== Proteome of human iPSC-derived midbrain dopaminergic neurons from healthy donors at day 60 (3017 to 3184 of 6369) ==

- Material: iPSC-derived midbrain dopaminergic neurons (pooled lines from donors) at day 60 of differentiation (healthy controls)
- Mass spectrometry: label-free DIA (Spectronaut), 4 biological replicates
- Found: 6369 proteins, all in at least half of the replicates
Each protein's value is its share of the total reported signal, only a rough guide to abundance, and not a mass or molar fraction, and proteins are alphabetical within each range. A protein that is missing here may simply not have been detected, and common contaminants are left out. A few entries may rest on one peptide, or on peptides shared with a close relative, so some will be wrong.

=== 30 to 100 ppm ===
{"symbol": "ABLIM2", "accession": "Q6H8Q1", "description": "Actin-binding LIM protein 2"}
{"symbol": "ACAD8", "accession": "Q9UKU7", "description": "Isobutyryl-CoA dehydrogenase, mitochondrial"}
{"symbol": "ACIN1", "accession": "Q9UKV3", "description": "Apoptotic chromatin condensation inducer in the nucleus"}
{"symbol": "ALAD", "accession": "P13716", "description": "Delta-aminolevulinic acid dehydratase"}
{"symbol": "AP3M2", "accession": "P53677", "description": "AP-3 complex subunit mu-2"}
{"symbol": "APOL2", "accession": "Q9BQE5", "description": "Apolipoprotein L2"}
{"symbol": "ARHGAP17", "accession": "Q68EM7", "description": "Rho GTPase-activating protein 17"}
{"symbol": "ARHGEF12", "accession": "Q9NZN5", "description": "Rho guanine nucleotide exchange factor 12"}
{"symbol": "ATAD3B", "accession": "Q5T9A4", "description": "ATPase family AAA domain-containing protein 3B"}
{"symbol": "ATXN7L3B", "accession": "Q96GX2", "description": "Ataxin-7-like protein 3B"}
{"symbol": "B3GAT3", "accession": "O94766", "description": "Galactosylgalactosylxylosylprotein 3-beta-glucuronosyltransferase 3"}
{"symbol": "BCS1L", "accession": "Q9Y276", "description": "Mitochondrial chaperone BCS1"}
{"symbol": "BORCS5", "accession": "Q969J3", "description": "BLOC-1-related complex subunit 5"}
{"symbol": "BRCC3", "accession": "P46736", "description": "Lys-63-specific deubiquitinase BRCC36"}
{"symbol": "C8orf82", "accession": "Q6P1X6", "description": "UPF0598 protein C8orf82"}
{"symbol": "CAMLG", "accession": "P49069", "description": "Guided entry of tail-anchored proteins factor CAMLG"}
{"symbol": "CCDC22", "accession": "O60826", "description": "Coiled-coil domain-containing protein 22"}
{"symbol": "CDC34", "accession": "P49427", "description": "Ubiquitin-conjugating enzyme E2 R1"}
{"symbol": "CDC42EP4", "accession": "Q9H3Q1", "description": "Cdc42 effector protein 4"}
{"symbol": "CELF4", "accession": "Q9BZC1", "description": "CUGBP Elav-like family member 4"}
{"symbol": "CLPTM1L", "accession": "Q96KA5", "description": "Lipid scramblase CLPTM1L"}
{"symbol": "CNOT7", "accession": "Q9UIV1", "description": "CCR4-NOT transcription complex subunit 7"}
{"symbol": "COA4", "accession": "Q9NYJ1", "description": "Cytochrome c oxidase assembly factor 4 homolog, mitochondrial"}
{"symbol": "COG3", "accession": "Q96JB2", "description": "Conserved oligomeric Golgi complex subunit 3"}
{"symbol": "COL4A2", "accession": "P08572", "description": "Collagen alpha-2(IV) chain"}
{"symbol": "COMMD3", "accession": "Q9UBI1", "description": "COMM domain-containing protein 3"}
{"symbol": "COMMD9", "accession": "Q9P000", "description": "COMM domain-containing protein 9"}
{"symbol": "CP", "accession": "P00450", "description": "Ceruloplasmin"}
{"symbol": "CPNE3", "accession": "O75131", "description": "Copine-3"}
{"symbol": "CPSF2", "accession": "Q9P2I0", "description": "Cleavage and polyadenylation specificity factor subunit 2"}
{"symbol": "CRYAA", "accession": "P02489", "description": "Alpha-crystallin A chain"}
{"symbol": "CSTF2", "accession": "P33240", "description": "Cleavage stimulation factor subunit 2"}
{"symbol": "CTSL", "accession": "P07711", "description": "Procathepsin L"}
{"symbol": "DCC", "accession": "P43146", "description": "Netrin receptor DCC"}
{"symbol": "DCHS1", "accession": "Q96JQ0", "description": "Protocadherin-16"}
{"symbol": "DENND2B", "accession": "P78524", "description": "DENN domain-containing protein 2B"}
{"symbol": "DGKA", "accession": "P23743", "description": "Diacylglycerol kinase alpha"}
{"symbol": "DGKQ", "accession": "P52824", "description": "Diacylglycerol kinase theta"}
{"symbol": "DMD", "accession": "P11532", "description": "Dystrophin"}
{"symbol": "DMXL2", "accession": "Q8TDJ6", "description": "DmX-like protein 2"}
{"symbol": "DNAJB2", "accession": "P25686", "description": "DnaJ homolog subfamily B member 2"}
{"symbol": "DNER", "accession": "Q8NFT8", "description": "Delta and Notch-like epidermal growth factor-related receptor"}
{"symbol": "DRAP1", "accession": "Q14919", "description": "Dr1-associated corepressor"}
{"symbol": "DTYMK", "accession": "P23919", "description": "Thymidylate kinase"}
{"symbol": "ECHDC1", "accession": "Q9NTX5", "description": "Ethylmalonyl-CoA decarboxylase"}
{"symbol": "EHD3", "accession": "Q9NZN3", "description": "EH domain-containing protein 3"}
{"symbol": "EXOC2", "accession": "Q96KP1", "description": "Exocyst complex component 2"}
{"symbol": "FAM171A1", "accession": "Q5VUB5", "description": "Protein FAM171A1"}
{"symbol": "FEN1", "accession": "P39748", "description": "Flap endonuclease 1"}
{"symbol": "FIP1L1", "accession": "Q6UN15", "description": "Pre-mRNA 3'-end-processing factor FIP1"}
{"symbol": "FNTB", "accession": "P49356", "description": "Protein farnesyltransferase subunit beta"}
{"symbol": "GADD45GIP1", "accession": "Q8TAE8", "description": "Large ribosomal subunit protein mL64"}
{"symbol": "GCLM", "accession": "P48507", "description": "Glutamate--cysteine ligase regulatory subunit"}
{"symbol": "GDPD1", "accession": "Q8N9F7", "description": "Lysophospholipase D GDPD1"}
{"symbol": "GEM", "accession": "P55040", "description": "GTP-binding protein GEM"}
{"symbol": "GLT8D1", "accession": "Q68CQ7", "description": "Glycosyltransferase 8 domain-containing protein 1"}
{"symbol": "GMPPA", "accession": "Q96IJ6", "description": "Mannose-1-phosphate guanylyltransferase regulatory subunit alpha"}
{"symbol": "GNL3", "accession": "Q9BVP2", "description": "Guanine nucleotide-binding protein-like 3"}
{"symbol": "GOLIM4", "accession": "O00461", "description": "Golgi integral membrane protein 4"}
{"symbol": "GPRIN3", "accession": "Q6ZVF9", "description": "G protein-regulated inducer of neurite outgrowth 3"}
{"symbol": "GSDME", "accession": "O60443", "description": "Gasdermin-E"}
{"symbol": "H2AX", "accession": "P16104", "description": "Histone H2AX"}
{"symbol": "HIP1", "accession": "O00291", "description": "Huntingtin-interacting protein 1"}
{"symbol": "HTRA2", "accession": "O43464", "description": "Serine protease HTRA2, mitochondrial"}
{"symbol": "HTT", "accession": "P42858", "description": "Huntingtin"}
{"symbol": "IFT25", "accession": "Q9Y547", "description": "Intraflagellar transport protein 25 homolog"}
{"symbol": "JCHAIN", "accession": "P01591", "description": "Immunoglobulin J chain"}
{"symbol": "KATNAL1", "accession": "Q9BW62", "description": "Katanin p60 ATPase-containing subunit A-like 1"}
{"symbol": "LAMA1", "accession": "P25391", "description": "Laminin subunit alpha-1"}
{"symbol": "LAMB2", "accession": "P55268", "description": "Laminin subunit beta-2"}
{"symbol": "LARS2", "accession": "Q15031", "description": "Leucine--tRNA ligase, mitochondrial"}
{"symbol": "LBR", "accession": "Q14739", "description": "Delta(14)-sterol reductase LBR"}
{"symbol": "LINGO1", "accession": "Q96FE5", "description": "Leucine-rich repeat and immunoglobulin-like domain-containing nogo receptor-interacting protein 1"}
{"symbol": "LYRM7", "accession": "Q5U5X0", "description": "Complex III assembly factor LYRM7"}
{"symbol": "MAIP1", "accession": "Q8WWC4", "description": "m-AAA protease-interacting protein 1, mitochondrial"}
{"symbol": "MAP2K4", "accession": "P45985", "description": "Dual specificity mitogen-activated protein kinase kinase 4"}
{"symbol": "MATN2", "accession": "O00339", "description": "Matrilin-2"}
{"symbol": "MED13L", "accession": "Q71F56", "description": "Mediator of RNA polymerase II transcription subunit 13-like"}
{"symbol": "MRPL11", "accession": "Q9Y3B7", "description": "Large ribosomal subunit protein uL11m"}
{"symbol": "MRPS24", "accession": "Q96EL2", "description": "Small ribosomal subunit protein uS3m"}
{"symbol": "MRPS28", "accession": "Q9Y2Q9", "description": "Small ribosomal subunit protein bS1m"}
{"symbol": "MSH2", "accession": "P43246", "description": "DNA mismatch repair protein Msh2"}
{"symbol": "MTMR6", "accession": "Q9Y217", "description": "Phosphatidylinositol-3,5-bisphosphate 3-phosphatase MTMR6"}
{"symbol": "MTX1", "accession": "Q13505", "description": "Metaxin-1"}
{"symbol": "MTX2", "accession": "O75431", "description": "Metaxin-2"}
{"symbol": "NACAD", "accession": "O15069", "description": "NAC-alpha domain-containing protein 1"}
{"symbol": "NEFH", "accession": "P12036", "description": "Neurofilament heavy polypeptide"}
{"symbol": "NFU1", "accession": "Q9UMS0", "description": "NFU1 iron-sulfur cluster scaffold homolog, mitochondrial"}
{"symbol": "NKIRAS1", "accession": "Q9NYS0", "description": "NF-kappa-B inhibitor-interacting Ras-like protein 1"}
{"symbol": "NLGN3", "accession": "Q9NZ94", "description": "Neuroligin-3"}
{"symbol": "NLRP2", "accession": "Q9NX02", "description": "NACHT, LRR and PYD domains-containing protein 2"}
{"symbol": "NPDC1", "accession": "Q9NQX5", "description": "Neural proliferation differentiation and control protein 1"}
{"symbol": "NSUN2", "accession": "Q08J23", "description": "RNA cytosine C(5)-methyltransferase NSUN2"}
{"symbol": "NTS", "accession": "P30990", "description": "Neurotensin/neuromedin N"}
{"symbol": "NUMB", "accession": "P49757", "description": "Protein numb homolog"}
{"symbol": "NUP133", "accession": "Q8WUM0", "description": "Nuclear pore complex protein Nup133"}
{"symbol": "NUP37", "accession": "Q8NFH4", "description": "Nucleoporin Nup37"}
{"symbol": "NUP50", "accession": "Q9UKX7", "description": "Nuclear pore complex protein Nup50"}
{"symbol": "OSBPL8", "accession": "Q9BZF1", "description": "Oxysterol-binding protein-related protein 8"}
{"symbol": "OSTM1", "accession": "Q86WC4", "description": "Osteopetrosis-associated transmembrane protein 1"}
{"symbol": "PBX1", "accession": "P40424", "description": "Pre-B-cell leukemia transcription factor 1"}
{"symbol": "PBXIP1", "accession": "Q96AQ6", "description": "Pre-B-cell leukemia transcription factor-interacting protein 1"}
{"symbol": "PEX19", "accession": "P40855", "description": "Peroxisomal biogenesis factor 19"}
{"symbol": "PHKA1", "accession": "P46020", "description": "Phosphorylase b kinase regulatory subunit alpha, skeletal muscle isoform"}
{"symbol": "PI4K2A", "accession": "Q9BTU6", "description": "Phosphatidylinositol 4-kinase type 2-alpha"}
{"symbol": "PIGU", "accession": "Q9H490", "description": "GPI-anchor transamidase component PIGU"}
{"symbol": "PIP4K2A", "accession": "P48426", "description": "Phosphatidylinositol 5-phosphate 4-kinase type-2 alpha"}
{"symbol": "PIP4P2", "accession": "Q8N4L2", "description": "Type 2 phosphatidylinositol 4,5-bisphosphate 4-phosphatase"}
{"symbol": "PKN1", "accession": "Q16512", "description": "Serine/threonine-protein kinase N1"}
{"symbol": "PLXDC2", "accession": "Q6UX71", "description": "Plexin domain-containing protein 2"}
{"symbol": "PLXNA1", "accession": "Q9UIW2", "description": "Plexin-A1"}
{"symbol": "PNPO", "accession": "Q9NVS9", "description": "Pyridoxine-5'-phosphate oxidase"}
{"symbol": "PPP1R18", "accession": "Q6NYC8", "description": "Phostensin"}
{"symbol": "PRPF31", "accession": "Q8WWY3", "description": "U4/U6 small nuclear ribonucleoprotein Prp31"}
{"symbol": "PTCD3", "accession": "Q96EY7", "description": "Small ribosomal subunit protein mS39"}
{"symbol": "PTPN9", "accession": "P43378", "description": "Tyrosine-protein phosphatase non-receptor type 9"}
{"symbol": "PTPRS", "accession": "Q13332", "description": "Receptor-type tyrosine-protein phosphatase S"}
{"symbol": "PURA", "accession": "Q00577", "description": "Transcriptional activator protein Pur-alpha"}
{"symbol": "RASA1", "accession": "P20936", "description": "Ras GTPase-activating protein 1"}
{"symbol": "RBM17", "accession": "Q96I25", "description": "Splicing factor 45"}
{"symbol": "RINT1", "accession": "Q6NUQ1", "description": "RAD50-interacting protein 1"}
{"symbol": "RUFY1", "accession": "Q96T51", "description": "RUN and FYVE domain-containing protein 1"}
{"symbol": "S100A8", "accession": "P05109", "description": "Protein S100-A8"}
{"symbol": "SAT2", "accession": "Q96F10", "description": "Thialysine N-epsilon-acetyltransferase"}
{"symbol": "SBF1", "accession": "O95248", "description": "Myotubularin-related protein 5"}
{"symbol": "SEC23B", "accession": "Q15437", "description": "Protein transport protein Sec23B"}
{"symbol": "SEMA4C", "accession": "Q9C0C4", "description": "Semaphorin-4C"}
{"symbol": "SERPINI1", "accession": "Q99574", "description": "Neuroserpin"}
{"symbol": "SLC12A2", "accession": "P55011", "description": "Solute carrier family 12 member 2"}
{"symbol": "SLC30A1", "accession": "Q9Y6M5", "description": "Proton-coupled zinc antiporter SLC30A1"}
{"symbol": "SMCHD1", "accession": "A6NHR9", "description": "Structural maintenance of chromosomes flexible hinge domain-containing protein 1"}
{"symbol": "SMN1", "accession": "Q16637", "description": "Survival motor neuron protein"}
{"symbol": "SNAPIN", "accession": "O95295", "description": "SNARE-associated protein Snapin"}
{"symbol": "SNTB2", "accession": "Q13425", "description": "Beta-2-syntrophin"}
{"symbol": "SNX8", "accession": "Q9Y5X2", "description": "Sorting nexin-8"}
{"symbol": "SORD", "accession": "Q00796", "description": "Sorbitol dehydrogenase"}
{"symbol": "SPECC1L", "accession": "Q69YQ0", "description": "Cytospin-A"}
{"symbol": "SPG21", "accession": "Q9NZD8", "description": "Maspardin"}
{"symbol": "SREK1", "accession": "Q8WXA9", "description": "Splicing regulatory glutamine/lysine-rich protein 1"}
{"symbol": "SRP19", "accession": "P09132", "description": "Signal recognition particle 19 kDa protein"}
{"symbol": "STARD3NL", "accession": "O95772", "description": "STARD3 N-terminal-like protein"}
{"symbol": "STAU1", "accession": "O95793", "description": "Double-stranded RNA-binding protein Staufen homolog 1"}
{"symbol": "STK24", "accession": "Q9Y6E0", "description": "Serine/threonine-protein kinase 24"}
{"symbol": "STMN3", "accession": "Q9NZ72", "description": "Stathmin-3"}
{"symbol": "STUB1", "accession": "Q9UNE7", "description": "E3 ubiquitin-protein ligase CHIP"}
{"symbol": "SUGP2", "accession": "Q8IX01", "description": "SURP and G-patch domain-containing protein 2"}
{"symbol": "SUMO1", "accession": "P63165", "description": "Small ubiquitin-related modifier 1"}
{"symbol": "SYNE1", "accession": "Q8NF91", "description": "Nesprin-1"}
{"symbol": "SYT11", "accession": "Q9BT88", "description": "Synaptotagmin-11"}
{"symbol": "TBC1D23", "accession": "Q9NUY8", "description": "TBC1 domain family member 23"}
{"symbol": "TBC1D9B", "accession": "Q66K14", "description": "TBC1 domain family member 9B"}
{"symbol": "TERF2IP", "accession": "Q9NYB0", "description": "Telomeric repeat-binding factor 2-interacting protein 1"}
{"symbol": "TGOLN2", "accession": "O43493", "description": "Trans-Golgi network integral membrane protein 2"}
{"symbol": "TIMM8B", "accession": "Q9Y5J9", "description": "Mitochondrial import inner membrane translocase subunit Tim8 B"}
{"symbol": "TMEM123", "accession": "Q8N131", "description": "Porimin"}
{"symbol": "TMEM9", "accession": "Q9P0T7", "description": "Proton-transporting V-type ATPase complex assembly regulator TMEM9"}
{"symbol": "TOR1A", "accession": "O14656", "description": "Torsin-1A"}
{"symbol": "TOR1AIP1", "accession": "Q5JTV8", "description": "Torsin-1A-interacting protein 1"}
{"symbol": "TPD52L1", "accession": "Q16890", "description": "Tumor protein D53"}
{"symbol": "TRIOBP", "accession": "Q9H2D6", "description": "TRIO and F-actin-binding protein"}
{"symbol": "TST", "accession": "Q16762", "description": "Thiosulfate sulfurtransferase"}
{"symbol": "UBXN7", "accession": "O94888", "description": "UBX domain-containing protein 7"}
{"symbol": "VPS11", "accession": "Q9H270", "description": "Vacuolar protein sorting-associated protein 11 homolog"}
{"symbol": "WASF3", "accession": "Q9UPY6", "description": "Actin-binding protein WASF3"}
{"symbol": "WDR45B", "accession": "Q5MNZ6", "description": "WD repeat domain phosphoinositide-interacting protein 3"}
{"symbol": "WDR5", "accession": "P61964", "description": "WD repeat-containing protein 5"}
{"symbol": "WDR7", "accession": "Q9Y4E6", "description": "WD repeat-containing protein 7"}
{"symbol": "YIF1A", "accession": "O95070", "description": "Protein YIF1A"}